Title: Adgre4 Adhesion G protein-coupled receptor E4, Mus musculus

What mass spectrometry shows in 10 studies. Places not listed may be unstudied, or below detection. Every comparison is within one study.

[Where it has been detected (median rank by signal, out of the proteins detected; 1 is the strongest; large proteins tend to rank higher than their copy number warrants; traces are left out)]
• splenic red pulp macrophages [no. 1800 of 6400 (1 study)]
• skeletal muscle [no. 2800 of 4600 (1 study)]
• peritoneal macrophages [no. 3500 of 6800 (1 study)]
• spleen [no. 4600 of 8300 (3 studies, 3100 to 4700)]
• blood myeloid cells [no. 3900 of 6000 (1 study)]
• spinal cord macrophages [no. 5700 of 8400 (1 study)]

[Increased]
• liver of mice; CDAHFD vs regular chow: 1.5-fold (n=6)
• preosteoclasts derived from mouse bone marrow cells cultured with M-CSF; RANKL vs no RANKL, both with M-CSF and arginine: quantified only in RANKL + Arg (n=4)

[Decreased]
• membrane fraction of bone marrow cells from INR leukemic mice cultured ex vivo; methyl beta-cyclodextrin (24 h) vs vehicle: 1.9-fold (n=3)
• brain of C57BL/6J mice; 4 weeks vs 1 week of age: 2.5-fold (n=9)
• liver of mice fed a choline-deficient, L-amino acid-defined, high-fat diet; CGI-58 ASO vs control ASO, both on CDAHFD: 1.5-fold (n=6)